Title: G protein subunit beta 1 (GNB1), Macaca fascicularis

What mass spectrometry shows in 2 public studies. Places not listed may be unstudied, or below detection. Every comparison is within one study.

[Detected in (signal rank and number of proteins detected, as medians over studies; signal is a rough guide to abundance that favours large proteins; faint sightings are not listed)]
- cerebral cortex [no. 31 of 5300 (1 study)]
- spinal cord [no. 46 of 5200 (1 study)]

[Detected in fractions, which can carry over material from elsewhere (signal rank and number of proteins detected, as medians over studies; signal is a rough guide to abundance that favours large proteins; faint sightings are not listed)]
- cerebral cortex, synaptosomes [no. 8 of 7900 (1 study)]